## Toe1, Target of EGR1 protein 1, Rattus norvegicus [A0A0G2JZE8]

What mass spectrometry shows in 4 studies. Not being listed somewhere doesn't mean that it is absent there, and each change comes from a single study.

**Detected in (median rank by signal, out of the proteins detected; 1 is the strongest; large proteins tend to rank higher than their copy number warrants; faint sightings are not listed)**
- heart primordium; no. 3500 of 7200 (1 study)
- R28 cells; no. 2800 of 4200 (1 study)
- primitive heart tube; no. 4300 of 7100 (1 study)
- INS-1E cells; no. 5300 of 10000 (1 study)

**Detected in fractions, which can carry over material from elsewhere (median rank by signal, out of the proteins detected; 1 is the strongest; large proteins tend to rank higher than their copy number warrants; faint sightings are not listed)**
- INS-1E cells, nucleus; no. 2100 of 9300 (1 study)

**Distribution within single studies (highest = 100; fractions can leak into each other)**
- fractions of INS-1E cells: nucleus 100, membranes 30, whole 18, cytoplasm 7

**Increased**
- membrane-enriched fraction of rat L6 myoblast cell line differentiated into myotubes | 3 days of differentiation vs undifferentiated myoblasts | 1.5× (n=3)
- membrane-enriched fraction of rat L6 myoblast cell line differentiated into myotubes | 7-day myotubes vs undifferentiated myoblasts | 1.5× (n=3)

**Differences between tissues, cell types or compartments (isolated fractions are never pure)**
- Rattus norvegicus INS-1E cells | cytoplasm vs total lysate | 3.1× lower (n=3)
- Rattus norvegicus INS-1E cells | nucleus vs total lysate | 5.1× higher (n=3)